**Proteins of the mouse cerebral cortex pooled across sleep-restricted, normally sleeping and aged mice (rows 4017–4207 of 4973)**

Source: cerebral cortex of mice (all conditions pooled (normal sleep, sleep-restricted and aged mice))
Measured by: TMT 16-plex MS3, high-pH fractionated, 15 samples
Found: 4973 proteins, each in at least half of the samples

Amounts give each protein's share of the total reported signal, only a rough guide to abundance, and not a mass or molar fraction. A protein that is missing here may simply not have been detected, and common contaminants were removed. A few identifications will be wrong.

Gene	Protein	Share (ppm)
Aprt	Adenine phosphoribosyltransferase	27
Csmd2	CUB and Sushi multiple domains 2	27
Sdf2	Stromal cell-derived factor 2	26
P2ry12	P2Y purinoceptor 12	26
Zmpste24	CAAX prenyl protease 1 homolog	26
Sipa1l3	Signal-induced proliferation-associated 1-like protein 3	26
Ctsa	Lysosomal protective protein	26
Rpl36	Large ribosomal subunit protein eL36	26
Stk38l	Serine/threonine-protein kinase 38-like	26
Mtmr2	Phosphatidylinositol-3,5-bisphosphate 3-phosphatase MTMR2	26
Cbx5	Chromobox protein homolog 5	26
Pqbp1	Polyglutamine-binding protein 1	26
Tnfaip8l3	Tumor necrosis factor alpha-induced protein 8-like protein 3	26
Lingo2	Leucine-rich repeat and immunoglobulin-like domain-containing nogo receptor-interacting protein 2	26
Ptgfrn	Prostaglandin F2 receptor negative regulator	26
Kif3c	Kinesin-like protein KIF3C	26
Ap1s2	AP-1 complex subunit sigma-2	26
Pds5b	Sister chromatid cohesion protein PDS5 homolog B	26
Kcnab1	Voltage-gated potassium channel subunit beta-1	26
Sec24a	Protein transport protein Sec24A	26
Tmem63c	Osmosensitive cation channel TMEM63C	26
Elp5	Elongator complex protein 5	26
Cers1	Ceramide synthase 1	26
Ctdp1	RNA polymerase II subunit A C-terminal domain phosphatase	26
Cnot3	CCR4-NOT transcription complex subunit 3	26
Vkorc1l1	Vitamin K epoxide reductase complex subunit 1-like protein 1	26
Hmga1	High mobility group protein HMG-I/HMG-Y	26
Insr	Insulin receptor	26
Trappc13	Trafficking protein particle complex subunit 13	26
Ptpn1	Tyrosine-protein phosphatase non-receptor type 1	26
Ppp1r12c	Protein phosphatase 1 regulatory subunit 12C	26
Fam91a1	Protein FAM91A1	26
Cygb	Cytoglobin	26
Trim33	E3 ubiquitin-protein ligase TRIM33	26
Aass	Alpha-aminoadipic semialdehyde synthase, mitochondrial	26
Scpep1	Retinoid-inducible serine carboxypeptidase	26
Eif4e2	Eukaryotic translation initiation factor 4E type 2	26
Cbs	Cystathionine beta-synthase	26
Osgep	tRNA N6-adenosine threonylcarbamoyltransferase	26
Snw1	SNW domain-containing protein 1	26
Mrps34	Small ribosomal subunit protein mS34	26
Akap8	A-kinase anchor protein 8	26
Suox	Sulfite oxidase, mitochondrial	26
Atg2a	Autophagy-related protein 2 homolog A	26
Tbl2	Transducin beta-like protein 2	26
Sra1	Steroid receptor RNA activator 1	26
Nagk	N-acetyl-D-glucosamine kinase	26
Ipo11	Importin-11	26
Ppp1r14a	Protein phosphatase 1 regulatory subunit 14A	26
Chn2	Beta-chimaerin	26
Adcy8	Adenylate cyclase type 8	26
Mrpl53	Large ribosomal subunit protein mL53	26
Smim12	Small integral membrane protein 12	26
Fhit	Bis(5'-adenosyl)-triphosphatase	26
Dapk3	Death-associated protein kinase 3	25
Akt2	RAC-beta serine/threonine-protein kinase	25
Parl	Presenilin-associated rhomboid-like protein, mitochondrial	25
Wwp2	NEDD4-like E3 ubiquitin-protein ligase WWP2	25
Mkrn1	E3 ubiquitin-protein ligase makorin-1	25
Slc38a2	Sodium-coupled neutral amino acid symporter 2	25
Srsf11	Serine and arginine-rich splicing factor 11	25
Srp9	Signal recognition particle 9 kDa protein	25
Unc80	Protein unc-80 homolog	25
Adck1	AarF domain-containing protein kinase 1	25
Apod	Apolipoprotein D	25
Mest	Mesoderm-specific transcript protein	25
Dennd4a	DENN domain containing 4A	25
Ylpm1	YLP motif-containing protein 1	25
Mocs2	Molybdopterin synthase catalytic subunit	25
Serpini1	Neuroserpin	25
Gfm2	Ribosome-releasing factor 2, mitochondrial	25
Emc7	Endoplasmic reticulum membrane protein complex subunit 7	25
Psme3ip1	PSME3-interacting protein	25
Sephs2	Selenide, water dikinase 2	25
Serinc5	Serine incorporator 5	25
Sh3bp1	SH3 domain-binding protein 1	25
Syt13	Synaptotagmin-13	25
Igf1r	Insulin-like growth factor 1 receptor	25
Papss2	Bifunctional 3'-phosphoadenosine 5'-phosphosulfate synthase 2	25
Cdc27	Cell division cycle protein 27 homolog	25
Nup62	Nuclear pore glycoprotein p62	25
Gpn1	GPN-loop GTPase 1	25
Nhsl2	NHS-like protein 2	25
Bag2	BAG family molecular chaperone regulator 2	25
Glyr1	Cytokine-like nuclear factor N-PAC	25
Tbc1d10a	TBC1 domain family member 10A	25
Ankib1	Ankyrin repeat and IBR domain-containing protein 1	25
Mpped2	Metallophosphoesterase MPPED2	25
Abtb3	Ankyrin repeat- and BTB/POZ domain-containing protein 3	25
Ppp4r2	Serine/threonine-protein phosphatase 4 regulatory subunit 2	25
Ppp1r3f	Protein phosphatase 1 regulatory subunit 3F	25
Acp2	Lysosomal acid phosphatase	25
Miga2	Mitoguardin 2	25
Cpne3	Copine-3	25
Fam171a1	Family with sequence similarity 171, member A1	25
Pag1	Phosphoprotein associated with glycosphingolipid-enriched microdomains 1	25
Tacc2	Transforming acidic coiled-coil-containing protein 2	25
Cacna1i	Voltage-dependent T-type calcium channel subunit alpha	25
Acox3	Peroxisomal acyl-coenzyme A oxidase 3	25
Mterf2	Transcription termination factor 2, mitochondrial	25
Brap	BRCA1-associated protein	25
Txndc15	Thioredoxin domain-containing protein 15	25
Chmp2b	Charged multivesicular body protein 2b	24
Arhgef18	Rho guanine nucleotide exchange factor 18	24
Ublcp1	Ubiquitin-like domain-containing CTD phosphatase 1	24
Stambpl1	AMSH-like protease	24
Dkk3	Dickkopf-related protein 3	24
Cpsf1	Cleavage and polyadenylation specificity factor subunit 1	24
Kif13b	Kinesin family member 13B	24
Elavl2	ELAV-like protein 2	24
Flrt2	Leucine-rich repeat transmembrane protein FLRT2	24
Nxt1/Nxt2	NTF2-related export protein 1	24
Cherp	Calcium homeostasis endoplasmic reticulum protein	24
Nt5m	5'(3')-deoxyribonucleotidase, mitochondrial	24
Col1a2	Collagen alpha-2(I) chain	24
Slc35f1	Solute carrier family 35 member F1	24
Clec2l	C-type lectin domain family 2 member L	24
Gusb	Beta-glucuronidase	24
Nup153	Nuclear pore complex protein Nup153	24
Ppil2	RING-type E3 ubiquitin-protein ligase PPIL2	24
Rp2	Protein XRP2	24
Cdk5r2	Cyclin-dependent kinase 5 activator 2	24
Dgat1	Diacylglycerol O-acyltransferase 1	24
Ubr2	E3 ubiquitin-protein ligase UBR2	24
Lrrc4	Leucine-rich repeat-containing protein 4	24
Neto1	Neuropilin and tolloid-like protein 1	24
Stx17	Syntaxin-17	24
Fgfr1op2	FGFR1 oncogene partner 2 homolog	24
Serpinc1	Antithrombin-III	24
Thoc2	THO complex subunit 2	24
Sephs1	Selenide, water dikinase 1	24
Ccdc6	Coiled-coil domain-containing protein 6	24
Ptprk	Receptor-type tyrosine-protein phosphatase kappa	24
Washc1	WASH complex subunit 1	24
Lrrtm2	Leucine-rich repeat transmembrane neuronal protein 2	24
Nfix	Nuclear factor 1 X-type	24
Slc5a3	Sodium/myo-inositol cotransporter	24
Usp35	Ubiquitin carboxyl-terminal hydrolase	24
Mrpl38	Large ribosomal subunit protein mL38	24
Phf3	PHD finger protein 3	24
Mfsd6	Major facilitator superfamily domain-containing protein 6	24
Kbtbd2	Kelch repeat and BTB domain-containing protein 2	24
Slc22a17	Solute carrier family 22 member 17	24
Nav3	Neuron navigator 3	24
Ssbp1	Single-stranded DNA-binding protein, mitochondrial	24
Tor1aip1	Torsin-1A-interacting protein 1	24
Rpap3	RNA polymerase II-associated protein 3	24
Dph7	Diphthine methyltransferase	24
Wsb2	WD repeat and SOCS box-containing protein 2	24
Sec23b	Protein transport protein Sec23B	24
Slirp	SRA stem-loop-interacting RNA-binding protein, mitochondrial	24
Ttc9c	Tetratricopeptide repeat protein 9C	23
C1qtnf4	Complement C1q tumor necrosis factor-related protein 4	23
Lbr	Delta(14)-sterol reductase LBR	23
Lrba	Lipopolysaccharide-responsive and beige-like anchor protein	23
Pam16	Mitochondrial import inner membrane translocase subunit TIM16	23
Maip1	m-AAA protease-interacting protein 1, mitochondrial	23
Frmpd4	FERM and PDZ domain-containing protein 4	23
Kcnj4	Inward rectifier potassium channel 4	23
D17h6s53e	Uncharacterized protein C6orf47 homolog	23
Champ1	Chromosome alignment-maintaining phosphoprotein 1	23
Pcf11	Pre-mRNA cleavage complex 2 protein Pcf11	23
Dcaf11	DDB1- and CUL4-associated factor 11	23
Tcf20	Transcription factor 20	23
Snx17	Sorting nexin-17	23
Sun1	SUN domain-containing protein 1	23
Larp7	La-related protein 7	23
Zc3h18	Zinc finger CCCH domain-containing protein 18	23
Ctps2	CTP synthase 2	23
Htatip2	Protein HTATIP2	23
Phkg1	Phosphorylase b kinase gamma catalytic chain, skeletal muscle/heart isoform	23
Sh3rf1	E3 ubiquitin-protein ligase SH3RF1	23
Tmed4	Transmembrane emp24 domain-containing protein 4	23
Otub2	Ubiquitin thioesterase OTUB2	23
Edil3	EGF-like repeat and discoidin I-like domain-containing protein 3	23
Map4k2	Mitogen-activated protein kinase kinase kinase kinase 2	23
Tmcc3	Transmembrane and coiled-coil domain protein 3	23
Jph4	Junctophilin-4	23
Mrps31	Small ribosomal subunit protein mS31	23
Pon2	Serum paraoxonase/arylesterase 2	23
Fbxl17	F-box/LRR-repeat protein 17	23
Clpx	ATP-dependent clpX-like chaperone, mitochondrial	23
Dnajb12	DnaJ homolog subfamily B member 12	23
Rcn1	Reticulocalbin-1	23
Snrpf	Small nuclear ribonucleoprotein F	23
Prpf6	Pre-mRNA-processing factor 6	23
Dennd10	DENN domain-containing protein 10	23
Acot1	Acyl-coenzyme A thioesterase 1	23
Cnot9	CCR4-NOT transcription complex subunit 9	23
Samhd1	Deoxynucleoside triphosphate triphosphohydrolase SAMHD1	23
Lrrc8d	Volume-regulated anion channel subunit LRRC8D	23